## CSRP2, Uncharacterized protein, Sus scrofa

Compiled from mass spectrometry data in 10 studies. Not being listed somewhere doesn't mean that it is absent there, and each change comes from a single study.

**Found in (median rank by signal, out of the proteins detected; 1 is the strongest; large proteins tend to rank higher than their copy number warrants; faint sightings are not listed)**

lung upper lobe [#740 of 2900 (1 study)]
lung lower lobe [#820 of 3200 (1 study)]
lung [#1200 of 4600 (1 study)]
kidney [#1200 of 3300 (1 study)]
lung [#1600 of 4200 (2 studies)]
endometrium [#2000 of 5100 (1 study)]
right atrium [#3500 of 5200 (1 study)]
left atrium [#3500 of 5200 (1 study)]
liver [#3700 of 5600 (1 study)]

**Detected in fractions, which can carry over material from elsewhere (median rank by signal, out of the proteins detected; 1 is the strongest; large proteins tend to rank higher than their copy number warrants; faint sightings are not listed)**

seminal plasma, extracellular vesicles [#360 of 1700 (1 study)]

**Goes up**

skeletal muscle (tibialis cranialis) of 3.5-month-old pigs; Duchenne muscular dystrophy model (DMD exon 52 deletion) vs wild type: 4.5× (n=3)